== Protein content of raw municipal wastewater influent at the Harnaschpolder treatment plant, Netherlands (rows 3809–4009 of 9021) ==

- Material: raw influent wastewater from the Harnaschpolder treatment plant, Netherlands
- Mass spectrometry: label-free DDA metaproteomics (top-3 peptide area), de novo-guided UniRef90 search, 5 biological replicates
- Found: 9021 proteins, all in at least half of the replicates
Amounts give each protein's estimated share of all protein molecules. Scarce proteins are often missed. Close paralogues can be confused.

id	name	organism	amount (ppm)	seen in
RJG51_07625	SDR family oxidoreductase	Arcobacter sp. AZ-2023	30	5/5
RMQ68_10555	SDR family oxidoreductase	Arcobacter sp. AZ-2023	30	5/5
UniRef100_UPI0021B54C8D	SDR family oxidoreductase		30	5/5
UniRef100_UPI0021B1A28A	SDR family oxidoreductase		30	5/5
UniRef100_UPI0021B57F6D	SDR family oxidoreductase		30	5/5
UniRef100_UPI0021B5218C	SDR family oxidoreductase		30	5/5
UniRef100_UPI00082717B5	SDR family oxidoreductase		30	5/5
RJG54_00755	SDR family oxidoreductase	Arcobacter sp. AZ-2023	30	5/5
UniRef100_UPI0021B2BD71	SDR family oxidoreductase		30	5/5
CJ673_05955	Short-chain dehydrogenase/reductase	Aliarcobacter cryaerophilus	30	5/5
GSF12_02225	Porin	Faucicola osloensis	30	5/5
C666_05000	Nitrous oxide reductase	Thauera linaloolentis	30	5/5
CG-1	Beta-conglycinin alpha' subunit	Glycine max	30	5/5
A0A3R6U6C8	SusC/RagA family TonB-linked outer membrane protein		30	5/5
UniRef90_UPI0004AFEFD7	thioredoxin-disulfide reductase		30	5/5
DWY11_12215	SusC/RagA family TonB-linked outer membrane protein	Segatella copri	30	5/5
rplL	Large ribosomal subunit protein bL12	Trichococcus palustris	30	5/5
rpsE	Small ribosomal subunit protein uS5	Bifidobacterium bombi	30	5/5
UniRef100_UPI000F890783	porin Omp38		30	5/5
UniRef100_UPI00296755E6	porin Omp38		30	5/5
ompF	Outer membrane protein F	Aeromonas hydrophila	30	5/5
UniRef90_UPI00068064F5	2-oxoglutarate dehydrogenase E1 component		30	5/5
UniRef90_UPI001BDA7551	2-oxoglutarate dehydrogenase E1 component		30	5/5
sucA	oxoglutarate dehydrogenase (succinyl-transferring)	Hylemonella gracilis	30	5/5
A0A1Y0N3A4	oxoglutarate dehydrogenase (succinyl-transferring)		30	5/5
UniRef90_UPI00285A6328	2-oxoglutarate dehydrogenase E1 component		30	5/5
HUK68_08545	oxoglutarate dehydrogenase (succinyl-transferring)	Comamonas antarctica	30	5/5
SAMN04489707_101239	oxoglutarate dehydrogenase (succinyl-transferring)	Paenacidovorax caeni	30	5/5
rplB	Large ribosomal subunit protein uL2	Peribacillus muralis	30	5/5
purA	Adenylosuccinate synthetase	Trichococcus ilyis	30	5/5
A0A9D9VSQ6	OmpA family protein		30	5/5
cheV	Chemotaxis protein CheV	Aliarcobacter thereius	30	5/5
CRU91_03055	Chemotaxis protein CheV	Aliarcobacter vitoriensis	30	5/5
E4186_10660	Long-chain fatty acid transporter	Aeromonas media	30	5/5
A0A258NCW8	S-layer protein		30	5/5
A0A1Y5DTS6	succinate dehydrogenase		30	5/5
UniRef90_UPI0022218644	fumarate reductase/succinate dehydrogenase flavoprotein subunit		30	5/5
UniRef90_UPI00242BC6C8	phosphoribosylaminoimidazolecarboxamide formyltransferase		30	5/5
UniRef90_UPI001D137424	VIT domain-containing protein		30	5/5
A0A1Q6PYN1	Solute-binding protein family 5 domain-containing protein		30	5/5
F7D25_12370	DUF5115 domain-containing protein	Segatella copri	30	5/5
A9299_03660	Peptidyl-prolyl cis-trans isomerase	Faucicola osloensis	30	5/5
fusA	Elongation factor G	Stutzerimonas degradans	30	5/5
glyA	Serine hydroxymethyltransferase	Trichococcus ilyis	30	5/5
A0A928N2R6	Elongation factor Tu		30	5/5
ytfQ	ABC transporter periplasmic-binding protein ytfQ	Blautia obeum	30	5/5
A0A943S521	Glutamate dehydrogenase		30	4/5
A0A0F5AQL3	Malate dehydrogenase		30	5/5
LX77_00106	Isocitrase	Gelidibacter algens	30	5/5
UniRef100_UPI0021B69CAC	4-hydroxy-tetrahydrodipicolinate reductase		30	5/5
UniRef100_UPI0008334BB3	4-hydroxy-tetrahydrodipicolinate reductase		30	5/5
A0A4Q1A8P9	4-hydroxy-tetrahydrodipicolinate reductase		30	5/5
UniRef100_UPI0011E01D7F	4-hydroxy-tetrahydrodipicolinate reductase		30	5/5
UniRef100_UPI00047DC7A7	4-hydroxy-tetrahydrodipicolinate reductase		30	5/5
UniRef100_UPI0021B3FBEC	4-hydroxy-tetrahydrodipicolinate reductase		30	5/5
UniRef100_UPI00100BB8EF	4-hydroxy-tetrahydrodipicolinate reductase		30	5/5
UniRef100_UPI0021B379CC	4-hydroxy-tetrahydrodipicolinate reductase		30	5/5
UniRef100_UPI0008178605	4-hydroxy-tetrahydrodipicolinate reductase		30	5/5
UniRef100_UPI00112F61DA	4-hydroxy-tetrahydrodipicolinate reductase		30	5/5
UniRef90_UPI00242CA0CF	4-hydroxy-tetrahydrodipicolinate reductase		30	5/5
UniRef100_UPI0011E05601	4-hydroxy-tetrahydrodipicolinate reductase		30	5/5
dapB	4-hydroxy-tetrahydrodipicolinate reductase	Aliarcobacter cryaerophilus	30	5/5
A0A494TFK6	4-hydroxy-tetrahydrodipicolinate reductase		30	5/5
UniRef100_UPI0021B60B72	4-hydroxy-tetrahydrodipicolinate reductase		30	5/5
UniRef100_UPI0008256FB1	4-hydroxy-tetrahydrodipicolinate reductase		30	5/5
UniRef100_UPI00242CA0CF	4-hydroxy-tetrahydrodipicolinate reductase		30	5/5
dapB	4-hydroxy-tetrahydrodipicolinate reductase	Arcobacter sp. AZ-2023	30	5/5
A0A366MKW8	4-hydroxy-tetrahydrodipicolinate reductase		30	5/5
UniRef90_UPI0022BF36C3	peptide-methionine (S)-S-oxide reductase MsrA		30	5/5
msrA	Peptide methionine sulfoxide reductase MsrA	Hylemonella gracilis	30	5/5
MG293_006992	Odontogenic ameloblast-associated protein	Ovis ammon	30	5/5
fusA1	Elongation factor G 1	Paraburkholderia xenovorans	30	5/5
HPX	Hemopexin	Homo sapiens	29	5/5
A0A7L8V5Q3	DNA-directed RNA polymerase subunit beta'		29	5/5
A0A1Q6M1L9	Glyceraldehyde-3-phosphate dehydrogenase		29	4/5
GFK26_12785	Substrate-binding domain-containing protein	Variovorax paradoxus	29	5/5
pnp	Polynucleotide phosphorylase	Arcobacter aquimarinus	29	5/5
PREVCOP_04210	Phosphoglucomutase/phosphomannomutase alpha/beta/alpha domain II	Segatella copri	29	5/5
A0A2S7YR31	SLH domain-containing protein		29	5/5
A0A2S7ZDV2	SLH domain-containing protein		29	5/5
UniRef90_UPI0016748541	FKBP-type peptidyl-prolyl cis-trans isomerase		29	5/5
A0A0Q9ZW00	Peptidyl-prolyl cis-trans isomerase		29	5/5
CGS50_005805	Carbohydrate ABC transporter substrate-binding protein	Faecalibacterium prausnitzii	29	5/5
A0A414TFU2	Uncharacterized protein		29	5/5
D7V32_01150	Glyceraldehyde-3-phosphate dehydrogenase	Acinetobacter tianfuensis	29	5/5
petA	Ubiquinol cytochrome c oxidoreductase PetABC [2Fe-2S] subunit	Arcobacter acticola	29	5/5
UniRef90_UPI001627D033	30S ribosomal protein S12		29	5/5
UniRef90_UPI001669C609	30S ribosomal protein S12		29	5/5
rpsL	Small ribosomal subunit protein uS12	Pseudomonas entomophila	29	5/5
UniRef90_UPI00167BD2E8	30S ribosomal protein S12		29	5/5
A0A412DXQ2	Uncharacterized protein		29	5/5
CBP36_05000	Porin	Acidovorax carolinensis	29	5/5
rplL	Large ribosomal subunit protein bL12	Flavobacterium micromati	29	5/5
UniRef90_UPI002B410422	aspartate-semialdehyde dehydrogenase		29	5/5
CE91St12_06160	Tetratricopeptide repeat protein	Bacteroides uniformis	29	5/5
UniRef90_UPI001E635D02	OmpA family protein		29	5/5
efp	Elongation factor P	Segatella copri	29	5/5
nifJ	Pyruvate:ferredoxin (Flavodoxin) oxidoreductase	Halarcobacter mediterraneus	29	5/5
nanA	Dihydrodipicolinate synthase family protein	Phocaeicola vulgatus	29	5/5
UniRef100_UPI000D01C851	molecular chaperone DnaK		29	5/5
dnaK	DnaK system heat shock chaperone	Aliarcobacter cryaerophilus	29	5/5
A0A3D3ZZL9	Molecular chaperone DnaK		29	5/5
K0HWQ1	Porin		29	5/5
A0A891LW61	2S albumin	Anacardium occidentale	29	5/5
UniRef90_UPI002265D439	energy transducer TonB		29	5/5
A0A7V6JI40	Large ribosomal subunit protein uL11		29	5/5
A0A953KX88	Enolase		29	5/5
lsrB	Autoinducer 2 ABC transporter substrate-binding protein	Blautia obeum	29	5/5
A0A932T8E2	Elongation factor G		29	5/5
UniRef90_UPI001BB5400B	acyl-CoA dehydrogenase C-terminal domain-containing protein		29	5/5
A0A2L0I7C8	Acyl-CoA dehydrogenase		29	5/5
DWY11_03150	RagB/SusD family nutrient uptake outer membrane protein	Segatella copri	29	5/5
UniRef90_UPI0025DA0AB2	SusC/RagA family TonB-linked outer membrane protein		29	5/5
R7QZ18	Flagellin		29	5/5
tufB	Elongation factor Tu	Candidatus Tachikawaea gelatinosa	29	5/5
rplE	Large ribosomal subunit protein uL5	Chitinasiproducens palmae	29	5/5
nifJ2	Pyruvate:ferredoxin oxidoreductase	Anaerostipes butyraticus	29	5/5
SAMN05660461_5903	TonB-linked outer membrane protein SusC/RagA family	Chitinophaga ginsengisegetis	29	5/5
rpmB	Large ribosomal subunit protein bL28	Amnimonas aquatica	29	5/5
ilvC	Ketol-acid reductoisomerase (NADP(+))	Oribacterium sinus	29	5/5
UniRef100_UPI000C22B567	hypothetical protein		28	5/5
DW783_00300	DUF4988 domain-containing protein	Phocaeicola vulgatus	28	5/5
UniRef100_UPI00280A521D	hypothetical protein		28	5/5
UniRef100_UPI001CCAF996	DUF4988 domain-containing protein		28	5/5
UniRef100_UPI0022E7855F	hypothetical protein		28	5/5
UniRef100_UPI001F33A486	DUF4988 domain-containing protein		28	5/5
RVH43_19265	DUF4988 domain-containing protein	Phocaeicola vulgatus	28	5/5
DW043_08680	Collagen triple helix repeat (20 copies)	Phocaeicola vulgatus	28	5/5
UniRef100_UPI00189F30BB	hypothetical protein		28	5/5
GAY76_06910	DUF4988 domain-containing protein	Phocaeicola vulgatus	28	5/5
A0A415SRF2	DUF4988 domain-containing protein		28	5/5
UniRef90_UPI002B214576	ABC transporter ATP-binding protein		28	5/5
EXN75_02925	YtxH domain-containing protein	Segatella hominis	28	5/5
bamA	Outer membrane protein assembly factor BamA	Acinetobacter johnsonii	28	5/5
A0A2E0GHB9	Elongation factor Tu		28	5/5
A0A970JDJ4	Small ribosomal subunit protein uS9		28	5/5
R7P741	Large ribosomal subunit protein uL3		28	5/5
rplB	Large ribosomal subunit protein uL2	Proteus mirabilis	28	5/5
UniRef90_UPI00115C251A	formate--tetrahydrofolate ligase		28	5/5
D805_0768	Formate acetyltransferase	Bifidobacterium thermophilum	28	5/5
pal	Peptidoglycan-associated lipoprotein	Pseudothauera lacus	28	5/5
fumA	Fumarate hydratase class I	Arcobacter suis	28	5/5
A0A9D9YEG6	Xylose isomerase		28	5/5
EDC62_0616	30S ribosomal protein S1	Tibeticola sediminis	28	5/5
DI616_09455	Porin family protein	Paracoccus denitrificans	28	5/5
trxA	Thioredoxin	Malaciobacter pacificus	28	5/5
tuf_1	Elongation factor Tu	Anaerostipes hadrus	28	5/5
tuf	Elongation factor Tu	Lachnospira eligens	28	5/5
A0A257ECQ6	DUF4214 domain-containing protein		28	5/5
A0A1U9JJ22	Tellurite resistance protein TerB		28	5/5
SAMN05421664_0465	Cold shock protein (Beta-ribbon CspA family)	Chryseobacterium soldanellicola	28	5/5
HMPREF1064_01998	RagB/SusD domain-containing protein	Phocaeicola dorei	28	5/5
E3N88_11997	DNA-directed RNA polymerase	Mikania micrantha	28	5/5
A0A427PQW5	OmpA family protein		28	5/5
AAQM_0132	Peroxiredoxin	Arcobacter aquimarinus	28	5/5
CP963_05915	Peroxiredoxin	Arcobacter cloacae	28	5/5
SAMN05216375_11278	D-3-phosphoglycerate dehydrogenase	Trichococcus ilyis	28	5/5
DWY11_11690	Arabinogalactan endo-beta-1 4-galactanase	Segatella copri	28	5/5
PREVCOP_04888	Arabinogalactan endo-beta-1 4-galactanase	Segatella copri	28	5/5
A3WT97	Chaperonin GroEL		28	5/5
cvc	Cvc protein	Vicia disperma	28	5/5
rpmC	Large ribosomal subunit protein uL29	Zoogloea ramigera	28	5/5
B0174_03085	RNA-binding protein	Arcobacter caeni	28	5/5
dnaK	Chaperone protein DnaK	Crenobacter luteus	28	5/5
A0A1Y4L9A6	Co-chaperonin GroES		28	5/5
UniRef90_UPI00248E77D8	chaperonin GroEL		28	5/5
mutB	Methylmalonyl-CoA mutase large subunit	Veillonella criceti	28	5/5
A7IZH5	Flagellin	Roseburia intestinalis	28	5/5
dapA	4-hydroxy-tetrahydrodipicolinate synthase	Cloacibacterium normanense	28	5/5
J1777_13925	Catalase	Comamonas denitrificans	28	5/5
HMPREF9944_00501	L-fucose isomerase C-terminal domain-containing protein	Segatella maculosa	28	4/5
rplO	Large ribosomal subunit protein uL15	Pseudomonas fluvialis	28	5/5
rplO	LSU ribosomal protein L15p (L27Ae)	Metapseudomonas furukawaii	28	5/5
C3RBT3	methylmalonyl-CoA mutase		28	5/5
sigA	RNA polymerase sigma factor SigA	Arcobacter ellisii	28	5/5
UniRef90_UPI0021CA54A8	ADP-forming succinate--CoA ligase subunit beta		28	5/5
C6P61_00785	Porin	Malikia spinosa	28	5/5
UniRef100_UPI002AA6B5E0	elongation factor G		28	5/5
fusA	Elongation factor G	Tolumonas auensis	28	5/5
UniRef100_UPI002A0A340B	elongation factor G		28	5/5
A0A413K7T8	Uncharacterized protein		28	5/5
por	Porin	Neisseriaceae bacterium	28	5/5
A0A1C5KT57	Flagellin		28	5/5
dnaK	Chaperone protein DnaK	Trichococcus ilyis	28	5/5
UniRef90_UPI0002DEE59D	porin		28	5/5
AMURIS_02099	L-fucose isomerase C-terminal domain-containing protein	Acetatifactor muris	28	5/5
UniRef90_UPI001899A7C4	flagellin		28	5/5
OsI_15081	ATP synthase subunit alpha mitochondrial	Oryza sativa	28	5/5
UniRef90_UPI000D10DB2E	triose-phosphate isomerase		28	5/5
SAMN02745977_00056	Amino acid ABC transporter substrate-binding protein PAAT family	Brachymonas denitrificans	28	5/5
UniRef90_UPI0012E0FE37	twin-arginine translocation signal domain-containing protein		28	5/5
A0A143G6Q0	Large ribosomal subunit protein uL24		28	5/5
UniRef90_UPI00047C4A05	adenylate kinase		27	5/5
fhs	Formate--tetrahydrofolate ligase	Clostridium cadaveris	27	5/5
UniRef100_UPI001C231678	galactose/glucose ABC transporter substrate-binding protein MglB		27	5/5
UniRef100_UPI00191DF5A9	galactose/glucose ABC transporter substrate-binding protein MglB		27	5/5
LCR_00720	D-galactose/methyl-galactoside binding periplasmic protein MglB	Aeromonas enteropelogenes	27	5/5
R5XIB0	Glutamate dehydrogenase		27	5/5
greA	Transcription elongation factor GreA	Aliarcobacter cryaerophilus	27	5/5
pstS	Phosphate-binding protein PstS	Pseudomonas tritici	27	5/5
malE	Maltodextrin-binding protein	Aeromonas media	27	5/5